## Whole-tissue proteome of dorsal lumbar spinal cord from adult wild-type mice (rows 1–306 of 7353)

The dorsal half of the lumbar L3 to L5 spinal cord was dissected from adult wild-type mice and analysed as whole tissue. This region contains the dorsal horn, where the central terminals of sensory neurons synapse onto spinal neurons, together with white matter, astrocytes and oligodendrocytes.

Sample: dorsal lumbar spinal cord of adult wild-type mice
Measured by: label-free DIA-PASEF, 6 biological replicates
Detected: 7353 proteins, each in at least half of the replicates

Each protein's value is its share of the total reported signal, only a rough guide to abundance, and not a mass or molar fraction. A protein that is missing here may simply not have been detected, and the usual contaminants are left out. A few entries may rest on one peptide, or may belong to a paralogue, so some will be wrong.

1. Ckb – Creatine kinase B-type | 0.66%
2. Nefl – Neurofilament light polypeptide | 0.56%
3. Pkm – Pyruvate kinase PKM | 0.53%
4. Tuba4a – Tubulin alpha-4A chain | 0.52%
5. Ina/Nefl/Nefm – Alpha-internexin | 0.52%
6. Atp5f1a – ATP synthase F(1) complex subunit alpha, mitochondrial | 0.51%
7. Slc25a31/Slc25a4/Slc25a5 – ADP/ATP translocase 4 | 0.5%
8. Actb/Actg1 – Actin, cytoplasmic 1 | 0.49%
9. Slc25a4/Slc25a5 – ADP/ATP translocase 1 | 0.47%
10. H4c1 – Histone H4 | 0.46%
11. Tuba1a – Tubulin alpha-1A chain | 0.46%
12. Gfap – Glial fibrillary acidic protein | 0.45%
13. Atp1a3 – Sodium/potassium-transporting ATPase subunit alpha-3 | 0.44%
14. Dpysl2 – Dihydropyrimidinase-related protein 2 | 0.43%
15. H3c1 – Histone H3.1 | 0.42%
16. Nefm – Neurofilament medium polypeptide | 0.41%
17. Cnp – 2',3'-cyclic-nucleotide 3'-phosphodiesterase | 0.41%
18. Gapdh – Glyceraldehyde-3-phosphate dehydrogenase | 0.41%
19. Mpz – Myelin protein P0 | 0.4%
20. Hspa1l/Hspa2/Hspa5/… – Heat shock 70 kDa protein 1-like | 0.39%
21. Mdh1 – Malate dehydrogenase, cytoplasmic | 0.38%
22. Tubb2a/Tubb2b/Tubb3/… – Tubulin beta-2A chain | 0.38%
23. Slc25a5 – ADP/ATP translocase 2 | 0.37%
24. H2bc21 – Histone H2B type 2-E | 0.37%
25. Ppia – Peptidyl-prolyl cis-trans isomerase A | 0.37%
26. Mdh2 – Malate dehydrogenase, mitochondrial | 0.36%
27. Ywhag – 14-3-3 protein gamma | 0.35%
28. Atp1b1 – Sodium/potassium-transporting ATPase subunit beta-1 | 0.35%
29. Pklr/Pkm – Pyruvate kinase PKLR | 0.34%
30. Uchl1 – Ubiquitin carboxyl-terminal hydrolase isozyme L1 | 0.34%
31. Tubb3/Tubb4a/Tubb4b/… – Tubulin beta-3 chain | 0.33%
32. Nefh – Neurofilament heavy polypeptide | 0.33%
33. Mtco2 – Cytochrome c oxidase subunit 2 | 0.33%
34. Actbl2 – Beta-actin-like protein 2 | 0.32%
35. Hspa8 – Heat shock cognate 71 kDa protein | 0.32%
36. Tpi1 – Triosephosphate isomerase | 0.31%
37. Hspa2/Hspa8 – Heat shock-related 70 kDa protein 2 | 0.3%
38. Mbp – Myelin basic protein | 0.3%
39. Plp1 – Myelin proteolipid protein | 0.3%
40. Glul – Glutamine synthetase | 0.3%
41. Rps27a – Ubiquitin-ribosomal protein eS31 fusion protein | 0.3%
42. Ywhaz – 14-3-3 protein zeta/delta | 0.3%
43. Tubb4b – Tubulin beta-4B chain | 0.3%
44. Atp5f1b – ATP synthase F(1) complex catalytic subunit beta, mitochondrial | 0.29%
45. Atp1a2/Atp1a3 – Sodium/potassium-transporting ATPase subunit alpha-2 | 0.28%
46. Aldoc – Fructose-bisphosphate aldolase C | 0.28%
47. Eef1a1/Eef1a2 – Elongation factor 1-alpha 1 | 0.27%
48. H2bc12/H2bc14/H2bc7 – Histone H2B type 1-K | 0.27%
49. Hsp90aa1/Hsp90ab1 – Heat shock protein HSP 90-alpha | 0.27%
50. Got2 – Aspartate aminotransferase, mitochondrial | 0.27%
51. Crmp1/Dpysl2/Dpysl3 – Dihydropyrimidinase-related protein 1 | 0.26%
52. Rab15 – Ras-related protein Rab-15 | 0.26%
53. Glud1 – Glutamate dehydrogenase 1, mitochondrial | 0.26%
54. Tubb4a/Tubb4b – Tubulin beta-4A chain | 0.26%
55. Slc25a3 – Solute carrier family 25 member 3 | 0.26%
56. Aldoa – Fructose-bisphosphate aldolase A | 0.25%
57. Slc1a2 – Excitatory amino acid transporter 2 | 0.25%
58. H1-2/H1-3/H1-4 – Histone H1.2 | 0.24%
59. Atp5mg – ATP synthase F(0) complex subunit g, mitochondrial | 0.24%
60. Pgk1 – Phosphoglycerate kinase 1 | 0.24%
61. Eno2 – Gamma-enolase | 0.24%
62. Ldhb – L-lactate dehydrogenase B chain | 0.24%
63. Aco2 – Aconitate hydratase, mitochondrial | 0.24%
64. Cldn11 – Claudin-11 | 0.24%
65. Stxbp1 – Syntaxin-binding protein 1 | 0.23%
66. Idh3a – Isocitrate dehydrogenase [NAD] subunit alpha, mitochondrial | 0.23%
67. Tubb5 – Tubulin beta-5 chain | 0.23%
68. Cltc – Clathrin heavy chain 1 | 0.22%
69. Pygb – Glycogen phosphorylase, brain form | 0.22%
70. Snca/Sncb – Alpha-synuclein | 0.21%
71. Atp1a1 – Sodium/potassium-transporting ATPase subunit alpha-1 | 0.21%
72. Gnao1 – Guanine nucleotide-binding protein G(o) subunit alpha | 0.21%
73. Thy1 – Thy-1 membrane glycoprotein | 0.21%
74. Vdac1 – Non-selective voltage-gated ion channel VDAC1 | 0.21%
75. Hsp90ab1 – Heat shock protein HSP 90-beta | 0.21%
76. Vsnl1 – Visinin-like protein 1 | 0.21%
77. Des/Ina/Nefh/… – Desmin | 0.21%
78. Ywhab/Ywhag – 14-3-3 protein beta/alpha | 0.21%
79. Sod1 – Superoxide dismutase [Cu-Zn] | 0.2%
80. Cox4i1 – Cytochrome c oxidase subunit 4 isoform 1, mitochondrial | 0.2%
81. Ca2 – Carbonic anhydrase 2 | 0.2%
82. Gdi1/Gdi2 – Rab GDP dissociation inhibitor alpha | 0.2%
83. Cs – Citrate synthase, mitochondrial | 0.2%
84. Tppp3 – Tubulin polymerization-promoting protein family member 3 | 0.2%
85. Pgam1 – Phosphoglycerate mutase 1 | 0.2%
86. Alb – Albumin | 0.2%
87. Sncb/Sncg – Beta-synuclein | 0.19%
88. Hba – Hemoglobin subunit alpha | 0.19%
89. Ywhae – 14-3-3 protein epsilon | 0.19%
90. Ckmt1 – Creatine kinase U-type, mitochondrial | 0.19%
91. Atp5f1d – ATP synthase F(1) complex subunit delta, mitochondrial | 0.19%
92. Mog – Myelin-oligodendrocyte glycoprotein | 0.19%
93. H1-4 – Histone H1.4 | 0.19%
94. Stx1b – Syntaxin-1B | 0.19%
95. Pdha1 – Pyruvate dehydrogenase E1 component subunit alpha, somatic form, mitochondrial | 0.19%
96. Prxl2a – Peroxiredoxin-like 2A | 0.19%
97. Calm1/Calm2/Calm3 – Calmodulin-1 | 0.18%
98. Acta1 – Actin, alpha skeletal muscle | 0.18%
99. Tuba8 – Tubulin alpha-8 chain | 0.18%
100. Pfn2 – Profilin-2 | 0.18%
101. Nudt13 – NAD(P)H pyrophosphatase NUDT13, mitochondrial | 0.18%
102. Slc6a11 – Sodium- and chloride-dependent GABA transporter 3 | 0.18%
103. Llgl1 – Lethal(2) giant larvae protein homolog 1 | 0.18%
104. Vdac2 – Non-selective voltage-gated ion channel VDAC2 | 0.18%
105. Uqcrc2 – Cytochrome b-c1 complex subunit 2, mitochondrial | 0.18%
106. Cycs – Cytochrome c, somatic | 0.18%
107. Syp – Synaptophysin | 0.17%
108. Atp1b2 – Sodium/potassium-transporting ATPase subunit beta-2 | 0.17%
109. Ndufa4 – Cytochrome c oxidase subunit NDUFA4 | 0.17%
110. Atp5pd – ATP synthase peripheral stalk subunit d, mitochondrial | 0.17%
111. Hspe1 – 10 kDa heat shock protein, mitochondrial | 0.17%
112. Pebp1 – Phosphatidylethanolamine-binding protein 1 | 0.17%
113. Got1 – Aspartate aminotransferase, cytoplasmic | 0.17%
114. Uqcrc1 – Cytochrome b-c1 complex subunit 1, mitochondrial | 0.17%
115. Prdx6 – Peroxiredoxin-6 | 0.17%
116. Camk2a/Camk2b/Camk2d/… – Calcium/calmodulin-dependent protein kinase type II subunit alpha | 0.17%
117. Nsf – Vesicle-fusing ATPase | 0.16%
118. Mobp – Myelin-associated oligodendrocyte basic protein | 0.16%
119. Nme1/Nme2 – Nucleoside diphosphate kinase A | 0.16%
120. Sirt2 – NAD-dependent protein deacetylase sirtuin-2 | 0.16%
121. Tppp – Tubulin polymerization-promoting protein | 0.16%
122. Atp5pb – ATP synthase peripheral stalk subunit b, mitochondrial | 0.16%
123. Dnm1/Dnm2/Dnm3 – Dynamin-1 | 0.16%
124. Arf2 – ADP-ribosylation factor 2 | 0.16%
125. Pdhb – Pyruvate dehydrogenase E1 component subunit beta, mitochondrial | 0.16%
126. Mag – Myelin-associated glycoprotein | 0.16%
127. Atp5f1c – ATP synthase F(1) complex subunit gamma, mitochondrial | 0.15%
128. Rab3a – Ras-related protein Rab-3A | 0.15%
129. Prdx1 – Peroxiredoxin-1 | 0.15%
130. Gpi – Glucose-6-phosphate isomerase | 0.15%
131. Dlat – Dihydrolipoyllysine-residue acetyltransferase component of pyruvate dehydrogenase complex, mitochondrial | 0.15%
132. Atp6v1a – V-type proton ATPase catalytic subunit A | 0.15%
133. Eno1/Eno2/Eno3 – Alpha-enolase | 0.15%
134. Gnb1 – Guanine nucleotide-binding protein G(I)/G(S)/G(T) subunit beta-1 | 0.14%
135. Prdx2 – Peroxiredoxin-2 | 0.14%
136. Timm44 – Mitochondrial import inner membrane translocase subunit TIM44 | 0.14%
137. Tkt – Transketolase | 0.14%
138. Hint1 – Adenosine 5'-monophosphoramidase HINT1 | 0.14%
139. Hk1 – Hexokinase-1 | 0.14%
140. Atp6v1b2 – V-type proton ATPase subunit B, brain isoform | 0.14%
141. Tmc7 – Transmembrane channel-like protein 7 | 0.13%
142. Cox5b – Cytochrome c oxidase subunit 5B, mitochondrial | 0.13%
143. Abat – 4-aminobutyrate aminotransferase, mitochondrial | 0.13%
144. Ndufa13 – NADH dehydrogenase [ubiquinone] 1 alpha subcomplex subunit 13 | 0.13%
145. Vdac3 – Non-selective voltage-gated ion channel VDAC3 | 0.13%
146. Gstm1 – Glutathione S-transferase Mu 1 | 0.13%
147. Esd – S-formylglutathione hydrolase | 0.13%
148. Atp5po – ATP synthase peripheral stalk subunit OSCP, mitochondrial | 0.13%
149. Snap25 – Synaptosomal-associated protein 25 | 0.13%
150. Txn – Thioredoxin | 0.13%
151. Hnrnpa2b1 – Heterogeneous nuclear ribonucleoproteins A2/B1 | 0.13%
152. Rtn3 – Reticulon-3 | 0.13%
153. Hspd1 – 60 kDa heat shock protein, mitochondrial | 0.13%
154. Ldha – L-lactate dehydrogenase A chain | 0.13%
155. Dld – Dihydrolipoyl dehydrogenase, mitochondrial | 0.12%
156. Cend1 – Cell cycle exit and neuronal differentiation protein 1 | 0.12%
157. Arhgdia – Rho GDP-dissociation inhibitor 1 | 0.12%
158. Cfl1 – Cofilin-1 | 0.12%
159. Rap1a/Rap1b – Ras-related protein Rap-1A | 0.12%
160. Fkbp1a – Peptidyl-prolyl cis-trans isomerase FKBP1A | 0.12%
161. Mob4 – MOB-like protein phocein | 0.12%
162. Gltp – Glycolipid transfer protein | 0.12%
163. Syn1/Syn2 – Synapsin-1 | 0.12%
164. Prdx5 – Peroxiredoxin-5, mitochondrial | 0.12%
165. Anxa5 – Annexin A5 | 0.12%
166. Park7 – Parkinson disease protein 7 homolog | 0.12%
167. Syngr3 – Synaptogyrin-3 | 0.12%
168. Ywhah – 14-3-3 protein eta | 0.12%
169. Sod2 – Superoxide dismutase [Mn], mitochondrial | 0.12%
170. Map1b – Microtubule-associated protein 1B | 0.12%
171. Rab35 – Ras-related protein Rab-35 | 0.12%
172. Ahcyl1/Ahcyl2 – S-adenosylhomocysteine hydrolase-like protein 1 | 0.12%
173. Atp5f1e – ATP synthase F(1) complex subunit epsilon, mitochondrial | 0.11%
174. Rab13/Rab3a/Rab3b/… – Ras-related protein Rab-13 | 0.11%
175. Qdpr – Dihydropteridine reductase | 0.11%
176. Uqcrfs1 – Cytochrome b-c1 complex subunit Rieske, mitochondrial | 0.11%
177. Eef1a2 – Elongation factor 1-alpha 2 | 0.11%
178. Sptan1 – Spectrin alpha chain, non-erythrocytic 1 | 0.11%
179. Gnai2 – Guanine nucleotide-binding protein G(i) subunit alpha-2 | 0.11%
180. Ncam1 – Neural cell adhesion molecule 1 | 0.11%
181. Acat1 – Acetyl-CoA acetyltransferase, mitochondrial | 0.11%
182. Ogdh – 2-oxoglutarate dehydrogenase complex component E1 | 0.11%
183. Tln2 – Talin-2 | 0.1%
184. Atp5mf – ATP synthase F(0) complex subunit f, mitochondrial | 0.1%
185. Cisd1 – CDGSH iron-sulfur domain-containing protein 1 | 0.1%
186. Vim – Vimentin | 0.1%
187. Bcas1 – Breast carcinoma-amplified sequence 1 homolog | 0.1%
188. Gcc2 – GRIP and coiled-coil domain-containing protein 2 | 0.1%
189. Dpysl3 – Dihydropyrimidinase-related protein 3 | 0.1%
190. Syn2 – Synapsin-2 | 0.1%
191. Sh3gl1/Sh3gl2 – Endophilin-A2 | 0.1%
192. Sptbn1 – Spectrin beta chain, non-erythrocytic 1 | 0.1%
193. Cyc1 – Cytochrome c1, heme protein, mitochondrial | 0.099%
194. Gstp1 – Glutathione S-transferase P 1 | 0.099%
195. Pfkm – ATP-dependent 6-phosphofructokinase, muscle type | 0.099%
196. Vamp1 – Vesicle-associated membrane protein 1 | 0.099%
197. Cox6c – Cytochrome c oxidase subunit 6C | 0.099%
198. Dynll2 – Dynein light chain 2, cytoplasmic | 0.099%
199. Rhoa/Rhoc – Transforming protein RhoA | 0.099%
200. Slc25a11 – Mitochondrial 2-oxoglutarate/malate carrier protein | 0.098%
201. Ndufs3 – NADH dehydrogenase [ubiquinone] iron-sulfur protein 3, mitochondrial | 0.097%
202. Tnnc2 – Troponin C, skeletal muscle | 0.097%
203. Sncg – Gamma-synuclein | 0.097%
204. Ywhaq – 14-3-3 protein theta | 0.097%
205. Tspan2 – Tetraspanin-2 | 0.096%
206. H1-0 – Histone H1.0 | 0.095%
207. Basp1 – Brain acid soluble protein 1 | 0.095%
208. H1-1/H1-2/H1-3/… – Histone H1.1 | 0.095%
209. Atp6v1e1 – V-type proton ATPase subunit E 1 | 0.094%
210. Pvalb – Parvalbumin alpha | 0.094%
211. Immt – MICOS complex subunit Mic60 | 0.094%
212. Nptn – Neuroplastin | 0.094%
213. Gpd1 – Glycerol-3-phosphate dehydrogenase [NAD(+)], cytoplasmic | 0.093%
214. Slc4a4 – Electrogenic sodium bicarbonate cotransporter 1 | 0.093%
215. Prdx3 – Thioredoxin-dependent peroxide reductase, mitochondrial | 0.093%
216. Capg – Macrophage-capping protein | 0.093%
217. Pfn1 – Profilin-1 | 0.092%
218. Tufm – Elongation factor Tu, mitochondrial | 0.092%
219. Ran – GTP-binding nuclear protein Ran | 0.092%
220. Ap3b1/Ap3b2 – AP-3 complex subunit beta-1 | 0.091%
221. Ndufa8 – NADH dehydrogenase [ubiquinone] 1 alpha subcomplex subunit 8 | 0.091%
222. Capzb – F-actin-capping protein subunit beta | 0.09%
223. Syt2 – Synaptotagmin-2 | 0.09%
224. Vcp – Transitional endoplasmic reticulum ATPase | 0.09%
225. Acsl1 – Long-chain-fatty-acid--CoA ligase 1 | 0.09%
226. Sucla2 – Succinate--CoA ligase [ADP-forming] subunit beta, mitochondrial | 0.09%
227. Eml1 – Echinoderm microtubule-associated protein-like 1 | 0.089%
228. Calb2 – Calretinin | 0.089%
229. Ndufb3 – NADH dehydrogenase [ubiquinone] 1 beta subcomplex subunit 3 | 0.088%
230. Rac1 – Ras-related C3 botulinum toxin substrate 1 | 0.088%
231. Atp5if1 – ATPase inhibitor, mitochondrial | 0.088%
232. Gpm6a – Neuronal membrane glycoprotein M6-a | 0.087%
233. Cntn1 – Contactin-1 | 0.087%
234. Ndrg2 – Protein NDRG2 | 0.087%
235. Ube2v1/Ube2v2 – Ubiquitin-conjugating enzyme E2 variant 1 | 0.087%
236. Atp5mc2 – ATP synthase F(0) complex subunit C2, mitochondrial | 0.087%
237. Septin7 – Septin-7 | 0.086%
238. Fabp5 – Fatty acid-binding protein 5 | 0.086%
239. Epb41l3 – Band 4.1-like protein 3 | 0.085%
240. Tagln3 – Transgelin-3 | 0.085%
241. Slc6a1 – Sodium- and chloride-dependent GABA transporter 1 | 0.084%
242. Csrp1 – Cysteine and glycine-rich protein 1 | 0.084%
243. Slc25a12 – Electrogenic aspartate/glutamate antiporter SLC25A12, mitochondrial | 0.084%
244. Tbcb – Tubulin-folding cofactor B | 0.083%
245. Ndufs1 – NADH-ubiquinone oxidoreductase 75 kDa subunit, mitochondrial | 0.083%
246. Extl2 – Exostosin-like 2 | 0.083%
247. Map6 – Microtubule-associated protein 6 | 0.082%
248. Pacsin1 – Protein kinase C and casein kinase substrate in neurons protein 1 | 0.082%
249. Ptprz1 – Receptor-type tyrosine-protein phosphatase zeta | 0.082%
250. Ndufa12 – NADH dehydrogenase [ubiquinone] 1 alpha subcomplex subunit 12 | 0.082%
251. Fh – Fumarate hydratase, mitochondrial | 0.082%
252. Lsamp – Limbic system-associated membrane protein | 0.082%
253. Ndufb10 – NADH dehydrogenase [ubiquinone] 1 beta subcomplex subunit 10 | 0.081%
254. Rida – 2-iminobutanoate/2-iminopropanoate deaminase | 0.081%
255. Pdia3 – Protein disulfide-isomerase A3 | 0.081%
256. Tubb2b – Tubulin beta-2B chain | 0.081%
257. Cfl2 – Cofilin-2 | 0.081%
258. Ube2n – Ubiquitin-conjugating enzyme E2 N | 0.08%
259. Rab3c – Ras-related protein Rab-3C | 0.08%
260. Septin6 – Septin-6 | 0.08%
261. Mapt – Microtubule-associated protein tau | 0.08%
262. Hspa9 – Stress-70 protein, mitochondrial | 0.078%
263. Atp6v0d1 – V-type proton ATPase subunit d 1 | 0.078%
264. Grb14 – Growth factor receptor-bound protein 14 | 0.078%
265. Prph/Vim – Peripherin | 0.077%
266. Septin8 – Septin-8 | 0.077%
267. Atp2b2 – Plasma membrane calcium-transporting ATPase 2 | 0.077%
268. Pcmt1 – Protein-L-isoaspartate(D-aspartate) O-methyltransferase | 0.075%
269. Slc3a2 – Amino acid transporter heavy chain SLC3A2 | 0.075%
270. Copg1/Copg2 – Coatomer subunit gamma-1 | 0.075%
271. Glo1 – Lactoylglutathione lyase | 0.075%
272. Napb – Beta-soluble NSF attachment protein | 0.075%
273. Dlst – Dihydrolipoyllysine-residue succinyltransferase component of 2-oxoglutarate dehydrogenase complex, mitochondrial | 0.074%
274. Ndufs2 – NADH dehydrogenase [ubiquinone] iron-sulfur protein 2, mitochondrial | 0.074%
275. Slc6a6 – Sodium- and chloride-dependent taurine transporter | 0.074%
276. Vamp2/Vamp3 – Vesicle-associated membrane protein 2 | 0.073%
277. Map1a – Microtubule-associated protein 1A | 0.073%
278. Ndufs4 – NADH dehydrogenase [ubiquinone] iron-sulfur protein 4, mitochondrial | 0.073%
279. Atp5me – ATP synthase F(0) complex subunit e, mitochondrial | 0.072%
280. Add1 – Alpha-adducin | 0.071%
281. Ndufs8 – NADH dehydrogenase [ubiquinone] iron-sulfur protein 8, mitochondrial | 0.071%
282. Auh – Methylglutaconyl-CoA hydratase, mitochondrial | 0.07%
283. Snap91 – Clathrin coat assembly protein AP180 | 0.07%
284. Canx – Calnexin | 0.07%
285. Ap2s1 – AP-2 complex subunit sigma | 0.069%
286. Ndufs7 – NADH dehydrogenase [ubiquinone] iron-sulfur protein 7, mitochondrial | 0.069%
287. Gpm6b – Neuronal membrane glycoprotein M6-b | 0.069%
288. Dnajc5 – DnaJ homolog subfamily C member 5 | 0.068%
289. Rab5a/Rab5b/Rab5c – Ras-related protein Rab-5A | 0.068%
290. Sdha – Succinate dehydrogenase [ubiquinone] flavoprotein subunit, mitochondrial | 0.068%
291. Ppp3r1 – Calcineurin subunit B type 1 | 0.068%
292. Atp2b1/Atp2b4 – Plasma membrane calcium-transporting ATPase 1 | 0.068%
293. Hnrnpa3 – Heterogeneous nuclear ribonucleoprotein A3 | 0.068%
294. Suclg1 – Succinate--CoA ligase [ADP/GDP-forming] subunit alpha, mitochondrial | 0.068%
295. Rab11b – Ras-related protein Rab-11B | 0.068%
296. Pygm – Glycogen phosphorylase, muscle form | 0.068%
297. Anxa2 – Annexin A2 | 0.067%
298. Pfkl/Pfkp – ATP-dependent 6-phosphofructokinase, liver type | 0.067%
299. Uba1 – Ubiquitin-like modifier-activating enzyme 1 | 0.067%
300. Pura – Transcriptional activator protein Pur-alpha | 0.067%
301. Pafah1b1 – Platelet-activating factor acetylhydrolase IB subunit beta | 0.067%
302. Otub1 – Ubiquitin thioesterase OTUB1 | 0.067%
303. Acot7 – Cytosolic acyl coenzyme A thioester hydrolase | 0.067%
304. Rtn1 – Reticulon-1 | 0.066%
305. Ppp3ca – Protein phosphatase 3 catalytic subunit alpha | 0.066%
306. Ndufa10 – NADH dehydrogenase [ubiquinone] 1 alpha subcomplex subunit 10, mitochondrial | 0.066%

Astrocyte (Gfap, Glul, Aldoc) and oligodendrocyte myelin (Plp1, Cnp, Mbp) proteins stand alongside neuronal Atp1a3 and neurofilaments. Peripheral myelin protein Mpz is also present, likely from attached dorsal roots.